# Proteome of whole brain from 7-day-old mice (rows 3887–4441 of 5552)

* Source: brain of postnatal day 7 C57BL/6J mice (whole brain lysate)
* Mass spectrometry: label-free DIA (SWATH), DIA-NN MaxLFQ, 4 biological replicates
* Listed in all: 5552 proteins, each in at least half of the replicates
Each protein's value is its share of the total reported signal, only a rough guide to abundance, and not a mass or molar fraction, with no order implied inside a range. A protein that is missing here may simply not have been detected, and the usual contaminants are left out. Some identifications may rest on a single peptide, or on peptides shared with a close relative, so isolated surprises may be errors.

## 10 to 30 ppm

| gene name | protein |
| --- | --- |
| 1700113H08Rik | RIKEN cDNA 1700113H08 gene |
| Abhd17a | Alpha/beta hydrolase domain-containing protein 17A |
| Abhd3 | Phospholipase ABHD3 |
| Ablim3 | Actin-binding LIM protein 3 |
| Acap3 | ArfGAP with coiled-coil, ankyrin repeat and PH domains 3 |
| Ache | Acetylcholinesterase |
| Actn2 | Alpha-actinin-2 |
| Acy1 | Aminoacylase-1 |
| Adcy3 | Adenylate cyclase type 3 |
| Adcy9 | Adenylate cyclase type 9 |
| Adgrb3 | Adhesion G protein-coupled receptor B3 |
| Adnp | Activity-dependent neuroprotector homeobox protein |
| Ahctf1 | Protein ELYS |
| Ahsg | Alpha-2-HS-glycoprotein |
| Alg11 | GDP-Man:Man(3)GlcNAc(2)-PP-Dol alpha-1,2-mannosyltransferase |
| Amer2 | APC membrane recruitment protein 2 |
| Ampd3 | AMP deaminase 3 |
| Amt | Aminomethyltransferase, mitochondrial |
| Ankh | Mineralization regulator ANKH |
| Ankib1 | Ankyrin repeat and IBR domain-containing protein 1 |
| Ankrd46 | Ankyrin repeat domain-containing protein 46 |
| Ankrd63 | Ankyrin repeat domain-containing protein 63 |
| Ano6 | Anoctamin-6 |
| Anxa1 | Annexin A1 |
| Ap3b1 | AP-3 complex subunit beta-1 |
| Apba2 | Amyloid-beta A4 precursor protein-binding family A member 2 |
| Arfgap2 | ADP-ribosylation factor GTPase-activating protein 2 |
| Arfgef1 | Brefeldin A-inhibited guanine nucleotide-exchange protein 1 |
| Arg2 | Arginase-2, mitochondrial |
| Arhgap21 | Rho GTPase-activating protein 21 |
| Arhgap5 | Rho GTPase-activating protein 5 |
| Arhgef9 | Rho guanine nucleotide exchange factor 9 |
| Armh3 | Armadillo-like helical domain-containing protein 3 |
| Arrb2 | Beta-arrestin-2 |
| Arsa | Arylsulfatase A |
| Ascc3 | Activating signal cointegrator 1 complex subunit 3 |
| Asic1 | Acid-sensing ion channel 1 |
| Asph | Aspartyl/asparaginyl beta-hydroxylase |
| Astn2 | Astrotactin-2 |
| Atg16l1 | Autophagy-related protein 16-1 |
| Atp11c | Phospholipid-transporting ATPase 11C |
| Atp9b | Probable phospholipid-transporting ATPase IIB |
| Atrx | Transcriptional regulator ATRX |
| B3galt6 | Beta-1,3-galactosyltransferase 6 |
| B4galnt1 | Beta-1,4 N-acetylgalactosaminyltransferase 1 |
| B4gat1 | Beta-1,4-glucuronyltransferase 1 |
| Bacc1 | BPTF-associated chromatin complex component 1 |
| Bak1 | Bcl-2 homologous antagonist/killer |
| Bcam | Basal cell adhesion molecule |
| Bcas3 | BCAS3 microtubule associated cell migration factor |
| Bgn | Biglycan |
| Bltp3b | Bridge-like lipid transfer protein family member 3B |
| Bop1 | Ribosome biogenesis protein BOP1 |
| Braf | Serine/threonine-protein kinase B-raf |
| Brd3/Brd4 | Bromodomain-containing protein 3 |
| Brd4 | Bromodomain-containing protein 4 |
| Brix1 | Ribosome biogenesis protein BRX1 homolog |
| Brsk2 | Serine/threonine-protein kinase BRSK2 |
| Btbd17 | BTB/POZ domain-containing protein 17 |
| C9orf72 | Guanine nucleotide exchange factor C9orf72 homolog |
| Ca14 | Carbonic anhydrase 14 |
| Cacna1b/Cacna1a | Voltage-dependent N-type calcium channel subunit alpha-1B |
| Camsap2 | Calmodulin-regulated spectrin-associated protein 2 |
| Cars2 | Probable cysteine--tRNA ligase, mitochondrial |
| Cav1 | Caveolin-1 |
| Ccdc184 | Coiled-coil domain-containing protein 184 |
| Ccn3 | CCN family member 3 |
| Cd93 | Complement component C1q receptor |
| Cdc40 | Pre-mRNA-processing factor 17 |
| Cdh6 | Cadherin-6 |
| Cdk17 | Cyclin-dependent kinase 17 |
| Cdkl4 | Cyclin-dependent kinase-like 4 |
| Cds1 | Phosphatidate cytidylyltransferase 1 |
| Celf3 | CUGBP Elav-like family member 3 |
| Celsr2 | Cadherin EGF LAG seven-pass G-type receptor 2 |
| Cemip2 | Cell surface hyaluronidase |
| Cers1 | Ceramide synthase 1 |
| Cers2 | Ceramide synthase 2 |
| Cfap36 | Cilia- and flagella-associated protein 36 |
| Chchd1 | Small ribosomal subunit protein mS37 |
| Chchd4 | Mitochondrial intermembrane space import and assembly protein 40 |
| Chd3 | DNA helicase |
| Chkb | Choline/ethanolamine kinase |
| Chmp6 | Charged multivesicular body protein 6 |
| Cit | Citron Rho-interacting kinase |
| Clcc1 | Chloride channel CLIC-like protein 1 |
| Clec2l | C-type lectin domain family 2 member L |
| Cnnm2 | Metal transporter CNNM2 |
| Cnot10 | CCR4-NOT transcription complex subunit 10 |
| Cnr1 | Cannabinoid receptor 1 |
| Cntn5 | Contactin-5 |
| Cog5 | Conserved oligomeric Golgi complex subunit 5 |
| Cog7 | Conserved oligomeric Golgi complex subunit 7 |
| Coq3 | Ubiquinone biosynthesis O-methyltransferase, mitochondrial |
| Coro2a | Coronin-2A |
| Cox17 | Cytochrome c oxidase copper chaperone |
| Cp | Ceruloplasmin |
| Cpsf2 | Cleavage and polyadenylation specificity factor subunit 2 |
| Cr1l | Complement component receptor 1-like protein |
| Cracdl | Capping protein-inhibiting regulator of actin-like |
| Crocc | Rootletin |
| Crtap | Cartilage-associated protein |
| Cryl1 | Lambda-crystallin homolog |
| Cryzl2 | Quinone oxidoreductase-like protein 2 |
| Cstf1 | Cleavage stimulation factor subunit 1 |
| Cstf2t | Cleavage stimulation factor subunit 2 tau variant |
| Ctc1 | CST complex subunit CTC1 |
| Ctcf | Transcriptional repressor CTCF |
| Ctdnep1 | CTD nuclear envelope phosphatase 1 |
| Ctnnbl1 | Beta-catenin-like protein 1 |
| Ctr9 | RNA polymerase-associated protein CTR9 homolog |
| Cul4a | Cullin-4A |
| Cwc22 | Pre-mRNA-splicing factor CWC22 homolog |
| Cybc1 | Cytochrome b-245 chaperone 1 |
| Cygb | Cytoglobin |
| Cyld | Ubiquitin carboxyl-terminal hydrolase CYLD |
| Cyp20a1 | Cytochrome P450 20A1 |
| Cystm1 | Cysteine-rich and transmembrane domain-containing protein 1 |
| Ddi2 | Protein DDI1 homolog 2 |
| Des | Desmin |
| Dhx29 | ATP-dependent RNA helicase DHX29 |
| Dhx36 | ATP-dependent DNA/RNA helicase DHX36 |
| Diablo | Diablo IAP-binding mitochondrial protein |
| Diaph1 | Protein diaphanous homolog 1 |
| Dipk1b | Divergent protein kinase domain 1B |
| Dis3 | Exosome complex exonuclease RRP44 |
| Dnajb2 | DnaJ homolog subfamily B member 2 |
| Dnajc16 | DnaJ homolog subfamily C member 16 |
| Dnajc9 | DnaJ homolog subfamily C member 9 |
| Dock4 | Dedicator of cytokinesis protein 4 |
| Dok4 | Docking protein 4 |
| Donson | Protein downstream neighbor of Son |
| Dpp4 | Dipeptidyl peptidase 4 |
| Dpy19l3 | Protein C-mannosyl-transferase DPY19L3 |
| Dtd2 | D-aminoacyl-tRNA deacylase 2 |
| Dym | Dymeclin |
| Dyrk1a | Dual specificity tyrosine-phosphorylation-regulated kinase 1A |
| Ece1 | Endothelin-converting enzyme 1 |
| Ehd2 | EH domain-containing protein 2 |
| Eif2b1 | Translation initiation factor eIF2B subunit alpha |
| Eif2b2 | Translation initiation factor eIF2B subunit beta |
| Eif2b5 | Translation initiation factor eIF2B subunit epsilon |
| Elac2 | Zinc phosphodiesterase ELAC protein 2 |
| Elapor2 | Endosome/lysosome-associated apoptosis and autophagy regulator family member 2 |
| Elovl5 | Very long chain fatty acid elongase 5 |
| Emc10 | ER membrane protein complex subunit 10 |
| Emg1 | Ribosomal RNA small subunit methyltransferase NEP1 |
| Enah | Protein enabled homolog |
| Eny2 | Transcription and mRNA export factor ENY2 |
| Epha5/Epha7 | Ephrin type-A receptor 5 |
| Epn2 | Epsin-2 |
| Eps8 | Epidermal growth factor receptor kinase substrate 8 |
| Erap1 | Endoplasmic reticulum aminopeptidase 1 |
| Ergic2 | Endoplasmic reticulum-Golgi intermediate compartment protein 2 |
| Ero1a | ERO1-like protein alpha |
| Esam | Endothelial cell-selective adhesion molecule |
| Exosc10 | Exosome complex component 10 |
| Exosc2 | Exosome complex component RRP4 |
| Exosc8 | Exosome complex component RRP43 |
| Extl2 | Exostosin-like 2 |
| F11r | Junctional adhesion molecule A |
| Faap100 | Fanconi anemia core complex-associated protein 100 |
| Faim | Fas apoptotic inhibitory molecule 1 |
| Fam114a2 | Protein FAM114A2 |
| Fam120b | Constitutive coactivator of peroxisome proliferator-activated receptor gamma |
| Fam234a | Protein FAM234A |
| Fan1 | Fanconi-associated nuclease 1 |
| Fbln1 | Fibulin-1 |
| Fbxo21 | F-box only protein 21 |
| Fbxw11 | F-box/WD repeat-containing protein 11 |
| Fbxw9 | F-box and WD-40 domain protein 9 |
| Fcgrt | IgG receptor FcRn large subunit p51 |
| Fgd4 | FYVE, RhoGEF and PH domain-containing protein 4 |
| Fgg | Fibrinogen gamma chain |
| Fip1l1 | Pre-mRNA 3'-end-processing factor FIP1 |
| Flnc | Filamin-C |
| Fnbp1 | Formin-binding protein 1 |
| Foxred1 | FAD-dependent oxidoreductase domain-containing protein 1 |
| Fuca1 | Tissue alpha-L-fucosidase |
| Fut11 | GDP-fucose protein O-fucosyltransferase 4 |
| G6pc3 | Glucose-6-phosphatase 3 |
| Gal3st1 | Galactosylceramide sulfotransferase |
| Galc | Galactocerebrosidase |
| Garnl3 | GTPase-activating Rap/Ran-GAP domain-like protein 3 |
| Gatb | Glutamyl-tRNA(Gln) amidotransferase subunit B, mitochondrial |
| Gbe1 | 1,4-alpha-glucan-branching enzyme |
| Gbf1 | Golgi-specific brefeldin A-resistance guanine nucleotide exchange factor 1 |
| Gcat | 2-amino-3-ketobutyrate coenzyme A ligase, mitochondrial |
| Gclc | Glutamate--cysteine ligase catalytic subunit |
| Gfer | FAD-linked sulfhydryl oxidase ALR |
| Ggct | Gamma-glutamylcyclotransferase |
| Gid8 | Glucose-induced degradation protein 8 homolog |
| Gigyf2 | GRB10-interacting GYF protein 2 |
| Git2 | ARF GTPase-activating protein GIT2 |
| Gldc | Glycine dehydrogenase (decarboxylating), mitochondrial |
| Glipr2 | Golgi-associated plant pathogenesis-related protein 1 |
| Glmn | Glomulin |
| Glmp | Glycosylated lysosomal membrane protein |
| Gm20816 | Predicted gene, 20816 |
| Gnpat | Dihydroxyacetone phosphate acyltransferase |
| Golga3 | Golgin subfamily A member 3 |
| Gopc | Golgi-associated PDZ and coiled-coil motif-containing protein |
| Gpr158 | Metabotropic glycine receptor |
| Gramd4 | GRAM domain-containing protein 4 |
| Grin2a/Grin2b | Glutamate receptor ionotropic, NMDA 2A |
| Grsf1 | G-rich sequence factor 1 |
| Grwd1 | Glutamate-rich WD repeat-containing protein 1 |
| Gss | Glutathione synthetase |
| Gstk1 | Glutathione S-transferase kappa 1 |
| Gstz1 | Maleylacetoacetate isomerase |
| Gtf3c4 | General transcription factor 3C polypeptide 4 |
| Gusb | Beta-glucuronidase |
| Hax1 | HCLS1-associated protein X-1 |
| Herc1 | HECT and RLD domain-containing E3 ubiquitin protein ligase family member 1 |
| Herc2 | E3 ubiquitin-protein ligase HERC2 |
| Hmgcr | 3-hydroxy-3-methylglutaryl-coenzyme A reductase |
| Hnmt | Histamine N-methyltransferase |
| Hnrnph2 | Heterogeneous nuclear ribonucleoprotein H2 |
| Hook3 | Protein Hook homolog 3 |
| Hs2st1 | Heparan sulfate 2-O-sulfotransferase 1 |
| Hscb | Iron-sulfur cluster co-chaperone protein HscB |
| Hspa14 | Heat shock 70 kDa protein 14 |
| Htt | Huntingtin |
| Iba57 | Iron-sulfur cluster assembly factor IBA57, mitochondrial |
| Ica1l | Islet cell autoantigen 1-like protein |
| Icam2 | Intercellular adhesion molecule 2 |
| Ift25 | Intraflagellar transport protein 25 homolog |
| Igbp1 | Immunoglobulin-binding protein 1 |
| Igsf1 | Immunoglobulin superfamily member 1 |
| Imp3 | U3 small nucleolar ribonucleoprotein protein IMP3 |
| Ints1 | Integrator complex subunit 1 |
| Ints3 | Integrator complex subunit 3 |
| Iqcb1 | IQ calmodulin-binding motif-containing protein 1 |
| Itga3 | Integrin alpha-3 |
| Itga5 | Integrin alpha-5 |
| Itgb7 | Integrin beta-7 |
| Itm2c | Integral membrane protein 2C |
| Itpk1 | Inositol-tetrakisphosphate 1-kinase |
| Jup | Junction plakoglobin |
| Katnb1 | Katanin p80 WD40 repeat-containing subunit B1 |
| Kcna6 | Potassium voltage-gated channel subfamily A member 6 |
| Kctd12b | Potassium channel tetramerisation domain-containing 12b |
| Kdelr1 | ER lumen protein-retaining receptor 1 |
| Kdm1a | Lysine-specific histone demethylase 1A |
| Kdm3a | Lysine-specific demethylase 3A |
| Kdsr | 3-ketodihydrosphingosine reductase |
| Keap1 | Kelch-like ECH-associated protein 1 |
| Kiaa0319l | Dyslexia-associated protein KIAA0319-like protein |
| Kiaa0513 | Uncharacterized protein KIAA0513 |
| Kif1b | Kinesin-like protein KIF1B |
| Kif5a/Kif5b | Kinesin heavy chain isoform 5A |
| Kirrel3 | Kin of IRRE-like protein 3 |
| Kng1 | Kininogen-1 |
| Krtcap2 | Dolichyl-diphosphooligosaccharide--protein glycosyltransferase subunit KCP2 |
| Lamc3 | Laminin subunit gamma-3 |
| Lamtor2 | Ragulator complex protein LAMTOR2 |
| Larp7 | La-related protein 7 |
| Lbh | Protein LBH |
| Lima1 | LIM domain and actin-binding protein 1 |
| Limch1 | LIM and calponin homology domains-containing protein 1 |
| Lmf1 | Lipase maturation factor 1 |
| Lmln | Leishmanolysin-like peptidase |
| Lnpep | Leucyl-cystinyl aminopeptidase |
| Lpcat4 | Lysophospholipid acyltransferase LPCAT4 |
| Lpgat1 | Acyl-CoA:lysophosphatidylglycerol acyltransferase 1 |
| Lrrc7/Erbin | Leucine-rich repeat-containing protein 7 |
| Lrrc73 | Gm88 protein |
| Lrrc8b | Volume-regulated anion channel subunit LRRC8B |
| Lrrc8c | Volume-regulated anion channel subunit LRRC8C |
| Lrrfip2 | Leucine-rich repeat flightless-interacting protein 2 |
| Lztfl1 | Leucine zipper transcription factor-like protein 1 |
| Magi3 | Membrane-associated guanylate kinase, WW and PDZ domain-containing protein 3 |
| Man2a1 | Alpha-mannosidase 2 |
| Man2c1 | Alpha-mannosidase 2C1 |
| Manba | Beta-mannosidase |
| Map2k2 | Dual specificity mitogen-activated protein kinase kinase 2 |
| Map4k5 | Mitogen-activated protein kinase kinase kinase kinase 5 |
| Mark4 | MAP/microtubule affinity-regulating kinase 4 |
| Mars2 | Methionine--tRNA ligase, mitochondrial |
| Mbd3 | Methyl-CpG-binding domain protein 3 |
| Mbnl2/Mbnl1 | Muscleblind-like protein 2 |
| Mcee | Methylmalonyl-CoA epimerase, mitochondrial |
| Mcf2l | Guanine nucleotide exchange factor DBS |
| Mcfd2 | Multiple coagulation factor deficiency protein 2 homolog |
| Mcm5 | DNA replication licensing factor MCM5 |
| Mdga2 | MAM domain-containing glycosylphosphatidylinositol anchor protein 2 |
| Mef2c | Myocyte-specific enhancer factor 2C |
| Megf9 | Multiple epidermal growth factor-like domains protein 9 |
| Memo1 | Protein MEMO1 |
| Met | Hepatocyte growth factor receptor |
| Mgat2 | Alpha-1,6-mannosyl-glycoprotein 2-beta-N-acetylglucosaminyltransferase |
| Mix23 | Protein MIX23 |
| Mlst8 | Target of rapamycin complex subunit LST8 |
| Mlycd | Malonyl-CoA decarboxylase, mitochondrial |
| Mmaa | Methylmalonic aciduria type A homolog, mitochondrial |
| Mpzl1 | Myelin protein zero-like protein 1 |
| Mrc2 | C-type mannose receptor 2 |
| Mrpl10 | Large ribosomal subunit protein uL10m |
| Mrpl32 | Large ribosomal subunit protein bL32m |
| Mrpl33 | Large ribosomal subunit protein bL33m |
| Mrpl34 | Large ribosomal subunit protein bL34m |
| Mrpl47 | Large ribosomal subunit protein uL29m |
| Mrps31 | Small ribosomal subunit protein mS31 |
| Mrtfb | Myocardin-related transcription factor B |
| Msto1 | Protein misato homolog 1 |
| Mtrex | Exosome RNA helicase MTR4 |
| Mvb12b | Multivesicular body subunit 12B |
| Mvp | Major vault protein |
| Mxra7 | Matrix-remodeling-associated protein 7 |
| Myl6b | Myosin light chain 6B |
| Myl9 | Myosin regulatory light polypeptide 9 |
| Myo1d | Unconventional myosin-Id |
| Myo9a | Unconventional myosin-IXa |
| Nacc1 | Nucleus accumbens-associated protein 1 |
| Nars2 | Asparaginyl-tRNA synthetase |
| Nbas | Neuroblastoma-amplified sequence |
| Ndufaf5 | Arginine-hydroxylase NDUFAF5, mitochondrial |
| Nefh/Krt6a/Krt2/… | Neurofilament heavy polypeptide |
| Nemf | Ribosome quality control complex subunit NEMF |
| Nfib | Nuclear factor 1 B-type |
| Nfyc | Nuclear transcription factor Y subunit gamma |
| Nherf2 | Na(+)/H(+) exchange regulatory cofactor NHE-RF2 |
| Nlrp3 | NACHT, LRR and PYD domains-containing protein 3 |
| Nmt1/Nmt2 | Glycylpeptide N-tetradecanoyltransferase 1 |
| Noc4l | Nucleolar complex protein 4 homolog |
| Nop2 | 28S rRNA (cytosine-C(5))-methyltransferase |
| Nos3 | Nitric oxide synthase 3 |
| Nptx1 | Neuronal pentraxin-1 |
| Nr2f1 | COUP transcription factor 1 |
| Nsd2 | Histone-lysine N-methyltransferase NSD2 |
| Nt5c3a | Cytosolic 5'-nucleotidase 3A |
| Ntrk3 | NT-3 growth factor receptor |
| Nudt19 | Acyl-coenzyme A diphosphatase NUDT19 |
| Nup107 | Nuclear pore complex protein Nup107 |
| Nup160 | Nuclear pore complex protein Nup160 |
| Nup35 | Nucleoporin NUP35 |
| Nup54 | Nuclear pore complex protein Nup54 |
| Nup58 | Nucleoporin p58/p45 |
| Nup98 | Nuclear pore complex protein Nup98-Nup96 |
| Ociad2 | OCIA domain-containing protein 2 |
| Olfr1176 | Olfactory receptor 1176 |
| Osbpl2 | Oxysterol-binding protein-related protein 2 |
| Otud6b | Deubiquitinase OTUD6B |
| Oxnad1 | Oxidoreductase NAD-binding domain-containing protein 1 |
| P4ha1 | Prolyl 4-hydroxylase subunit alpha-1 |
| Paf1 | RNA polymerase II-associated factor 1 homolog |
| Pald1 | Paladin |
| Pam | Peptidyl-glycine alpha-amidating monooxygenase |
| Parl | Presenilin-associated rhomboid-like protein, mitochondrial |
| Pcbp4 | Poly(rC)-binding protein 4 |
| Pcdhga12 | Protocadherin gamma B4 |
| Pcdhga4 | Protocadherin gamma-A4 |
| Pcnp | PEST proteolytic signal-containing nuclear protein |
| Pcp4l1 | Purkinje cell protein 4-like protein 1 |
| Pdcd11 | Protein RRP5 homolog |
| Pdcd4 | Programmed cell death protein 4 |
| Pdpk1 | 3-phosphoinositide-dependent protein kinase 1 |
| Pecam1 | Platelet endothelial cell adhesion molecule |
| Pes1 | Pescadillo homolog |
| Pex5l | PEX5-related protein |
| Pfas | Phosphoribosylformylglycinamidine synthase |
| Phf2 | Lysine-specific demethylase PHF2 |
| Phldb1 | Pleckstrin homology-like domain family B member 1 |
| Pik3c3 | Phosphatidylinositol 3-kinase catalytic subunit type 3 |
| Pithd1 | PITH domain-containing protein 1 |
| Pla2g7 | Platelet-activating factor acetylhydrolase |
| Plcb4 | 1-phosphatidylinositol 4,5-bisphosphate phosphodiesterase |
| Plod1 | Procollagen-lysine,2-oxoglutarate 5-dioxygenase 1 |
| Plod3 | Multifunctional procollagen lysine hydroxylase and glycosyltransferase LH3 |
| Plp2 | Proteolipid protein 2 |
| Pls3 | Plastin-3 |
| Pmm2 | Phosphomannomutase 2 |
| Pnkp | Bifunctional polynucleotide phosphatase/kinase |
| Pogz | Pogo transposable element with ZNF domain |
| Polr2f | DNA-directed RNA polymerases I, II, and III subunit RPABC2 |
| Polr2g | DNA-directed RNA polymerase II subunit RPB7 |
| Polr2j | DNA-directed RNA polymerase II subunit RPB11 |
| Ppie | Peptidyl-prolyl cis-trans isomerase E |
| Ppm1f | Protein phosphatase 1F |
| Ppm1l | Protein phosphatase 1L |
| Ppp1r12a | Protein phosphatase 1 regulatory subunit 12A |
| Ppp1r14b | Protein phosphatase 1 regulatory subunit 14B |
| Ppp1r18 | Phostensin |
| Ppp1r3e | Protein phosphatase 1 regulatory subunit 3E |
| Ppp4r1 | Serine/threonine-protein phosphatase 4 regulatory subunit 1 |
| Ppp6r3 | Serine/threonine-protein phosphatase 6 regulatory subunit 3 |
| Prcp | Lysosomal Pro-X carboxypeptidase |
| Prelid3a | PRELI domain containing protein 3A |
| Prelp | Prolargin |
| Prkag1 | 5'-AMP-activated protein kinase subunit gamma-1 |
| Prkar1b/Prkar1a | cAMP-dependent protein kinase type I-beta regulatory subunit |
| Prkci | Protein kinase C iota type |
| Psen1/Psen2 | Presenilin-1 |
| Ptbp3 | Polypyrimidine tract-binding protein 3 |
| Pwp2 | Periodic tryptophan protein 2 homolog |
| QNG1 | Queuosine 5'-phosphate N-glycosylase/hydrolase |
| Qrsl1 | Glutamyl-tRNA(Gln) amidotransferase subunit A, mitochondrial |
| R3hdm2 | R3H domain-containing protein 2 |
| Rab2b | Ras-related protein Rab-2B |
| Rabgap1l | Rab GTPase-activating protein 1-like |
| Raf1 | RAF proto-oncogene serine/threonine-protein kinase |
| Ralgps2 | Ras-specific guanine nucleotide-releasing factor RalGPS2 |
| Ranbp2 | E3 SUMO-protein ligase RanBP2 |
| Ranbp9/Ranbp10 | Ran-binding protein 9 |
| Rapgef1 | Rap guanine nucleotide exchange factor (GEF) 1 |
| Rapgef5 | Rap guanine nucleotide exchange factor 5 |
| Rasa1 | RAS p21 protein activator 1 |
| Rbm12 | RNA-binding protein 12 |
| Rbm12b2/Rbm12b1 | RNA-binding protein 12B-B |
| Rbm15b | Putative RNA-binding protein 15B |
| Rbm4/Rbm4b | RNA-binding protein 4 |
| Rbms3/Rbms1 | RNA-binding motif, single-stranded-interacting protein 3 |
| Rcn3 | Reticulocalbin-3 |
| Rela | Transcription factor p65 |
| Reps1 | RalBP1-associated Eps domain-containing protein 1 |
| Rftn2 | Raftlin-2 |
| Rimoc1 | RAB7A-interacting MON1-CCZ1 complex subunit 1 |
| Robo1 | Roundabout homolog 1 |
| Rpa3 | Replication protein A 14 kDa subunit |
| Rpf2 | Ribosome production factor 2 homolog |
| Rrp12 | RRP12-like protein |
| Rspry1 | RING finger and SPRY domain-containing protein 1 |
| Rtf1 | RNA polymerase-associated protein RTF1 homolog |
| Rufy2 | RUN and FYVE domain-containing protein 2 |
| Rundc3b | RUN domain-containing protein 3B |
| Ryr2 | Ryanodine receptor 2 |
| Samhd1 | Deoxynucleoside triphosphate triphosphohydrolase SAMHD1 |
| Scfd2 | Sec1 family domain-containing protein 2 |
| Scg3 | Secretogranin-3 |
| Scyl1 | N-terminal kinase-like protein |
| Scyl2 | SCY1-like protein 2 |
| Sec23b | Protein transport protein Sec23B |
| Sec24a | Protein transport protein Sec24A |
| Selenoi | Ethanolaminephosphotransferase 1 |
| Selenon | Selenoprotein N |
| Senp7 | Sentrin-specific protease 7 |
| Senp8 | Sentrin-specific protease 8 |
| Serpina1d | Alpha-1-antitrypsin 1-4 |
| Serpinb6 | Serpin B6 |
| Sh3bp4 | SH3 domain-binding protein 4 |
| Shank3 | SH3 and multiple ankyrin repeat domains protein 3 |
| Sil1 | Nucleotide exchange factor SIL1 |
| Slc12a7 | Solute carrier family 12 member 7 |
| Slc1a5 | Neutral amino acid transporter B(0) |
| Slc20a2 | Sodium-dependent phosphate transporter 2 |
| Slc25a17 | Peroxisomal membrane protein PMP34 |
| Slc25a32 | Solute carrier family 25 member 32 |
| Slc25a53 | Solute carrier family 25, member 53 |
| Slc30a3 | Probable proton-coupled zinc antiporter SLC30A3 |
| Slc30a7 | Zinc transporter 7 |
| Slc33a1 | Acetyl-coenzyme A transporter 1 |
| Slc35b2 | Adenosine 3'-phospho 5'-phosphosulfate transporter 1 |
| Slc4a7 | Sodium bicarbonate cotransporter 3 |
| Slitrk4 | SLIT and NTRK-like protein 4 |
| Smad1/Smad5 | Mothers against decapentaplegic homolog 1 |
| Smarcd3/Smarcd2 | SWI/SNF-related matrix-associated actin-dependent regulator of chromatin subfamily D member 3 |
| Smc2 | Structural maintenance of chromosomes protein 2 |
| Smyd3 | Histone-lysine N-methyltransferase SMYD3 |
| Sntb2 | Beta-2-syntrophin |
| Snx11 | Sorting nexin-11 |
| Snx30 | Sorting nexin-30 |
| Spast | Spastin |
| Sphkap | A-kinase anchor protein SPHKAP |
| Spire1 | Protein spire homolog 1 |
| Sptbn4 | Spectrin beta chain |
| Sptlc1 | Serine palmitoyltransferase 1 |
| Sqor | Sulfide:quinone oxidoreductase, mitochondrial |
| Srrm1 | Serine/arginine repetitive matrix protein 1 |
| Stab1 | Stabilin-1 |
| Stam2 | Signal transducing adapter molecule 2 |
| Stau1 | Double-stranded RNA-binding protein Staufen homolog 1 |
| Stim2 | Stromal interaction molecule 2 |
| Stn1 | CST complex subunit STN1 |
| Stxbp5l | Syntaxin-binding protein 5-like |
| Supv3l1 | ATP-dependent RNA helicase SUPV3L1, mitochondrial |
| Surf1 | Surfeit locus protein 1 |
| Sv2c | Synaptic vesicle glycoprotein 2C |
| Swap70 | Switch-associated protein 70 |
| Synrg | Synergin gamma |
| Tars3 | Threonine--tRNA ligase 2, cytoplasmic |
| Tbc1d10b | TBC1 domain family member 10B |
| Tbc1d5 | TBC1 domain family member 5 |
| Tbl1xr1/Tbl1x | F-box-like/WD repeat-containing protein TBL1XR1 |
| Tbl3 | Transducin beta-like protein 3 |
| Tbpl1 | TATA box-binding protein-like 1 |
| Tcaf1 | TRPM8 channel-associated factor 1 |
| Tceanc2 | Transcription elongation factor A N-terminal and central domain-containing protein 2 |
| Tcf20 | Transcription factor 20 |
| Tex10 | Testis-expressed protein 10 |
| Tex264 | Testis-expressed protein 264 homolog |
| Thoc5 | THO complex subunit 5 homolog |
| Thtpa | Thiamine-triphosphatase |
| Timm10b | Mitochondrial import inner membrane translocase subunit Tim10 B |
| Timm21 | Mitochondrial import inner membrane translocase subunit Tim21 |
| Tk2 | Thymidine kinase 2, mitochondrial |
| Tm7sf2 | Delta(14)-sterol reductase TM7SF2 |
| Tm9sf1 | Transmembrane 9 superfamily member 1 |
| Tmem119 | Transmembrane protein 119 |
| Tmem126b | Complex I assembly factor TMEM126B, mitochondrial |
| Tmem181a | Transmembrane protein 181A |
| Tmem223 | Transmembrane protein 223 |
| Tmem259 | Membralin |
| Tomm22 | Mitochondrial import receptor subunit TOM22 homolog |
| Tpd52l1 | Tumor protein D53 |
| Tpmt | Thiopurine S-methyltransferase |
| Tprkb | EKC/KEOPS complex subunit Tprkb |
| Trappc11 | Trafficking protein particle complex subunit 11 |
| Triap1 | TP53-regulated inhibitor of apoptosis 1 |
| Trip12 | E3 ubiquitin-protein ligase TRIP12 |
| Trpm3 | Transient receptor potential cation channel, subfamily M, member 3 |
| Tsc1 | Hamartin |
| Ttc3 | E3 ubiquitin-protein ligase TTC3 |
| Tubgcp2 | Gamma-tubulin complex component 2 |
| Tusc2 | Tumor suppressor candidate 2 |
| Tut7 | Terminal uridylyltransferase 7 |
| Uap1 | UDP-N-acetylhexosamine pyrophosphorylase |
| Ubxn1 | UBX domain-containing protein 1 |
| Ubxn7 | UBX domain-containing protein 7 |
| Uck1 | Uridine-cytidine kinase 1 |
| Ufl1 | E3 UFM1-protein ligase 1 |
| Ufsp2 | Ufm1-specific protease 2 |
| Umps | Uridine 5'-monophosphate synthase |
| Unc45a | Protein unc-45 homolog A |
| Usp11 | Ubiquitin carboxyl-terminal hydrolase 11 |
| Usp19 | Ubiquitin carboxyl-terminal hydrolase 19 |
| Utp15 | U3 small nucleolar RNA-associated protein 15 homolog |
| Utp18 | U3 small nucleolar RNA-associated protein 18 homolog |
| Utp4 | U3 small nucleolar RNA-associated protein 4 homolog |
| Vars2 | Valine--tRNA ligase, mitochondrial |
| Vldlr | Very low-density lipoprotein receptor |
| Vps13d | Vacuolar protein sorting 13D |
| Vps26c | Vacuolar protein sorting-associated protein 26C |
| Vps28 | Vacuolar protein sorting-associated protein 28 homolog |
| Vps37c | Vacuolar protein sorting-associated protein 37C |
| Vps39 | Vam6/Vps39-like protein |
| Vps8 | Vacuolar protein sorting-associated protein 8 homolog |
| Wasf3 | Actin-binding protein WASF3 |
| Washc5 | WASH complex subunit 5 |
| Wdr12 | Ribosome biogenesis protein WDR12 |
| Wdr20 | WD repeat-containing protein 20 |
| Wdr43 | WD repeat-containing protein 43 |
| Wdr91 | WD repeat-containing protein 91 |
| Wwox | WW domain-containing oxidoreductase |
| Xab2 | Pre-mRNA-splicing factor SYF1 |
| Xpo5 | Exportin-5 |
| Xrcc1 | DNA repair protein XRCC1 |
| Yipf5 | Protein YIPF5 |
| Ythdc1 | YTH domain-containing protein 1 |
| Zbtb18 | Zinc finger and BTB domain-containing protein 18 |
| Zmynd11 | Zinc finger MYND domain-containing protein 11 |
| Znf22 | Zinc finger protein 22 |
| Zpr1 | Zinc finger protein ZPR1 |
| Zswim8 | Zinc finger SWIM domain-containing protein 8 |
| Zyg11b | Protein zyg-11 homolog B |
| Zyx | Zyxin |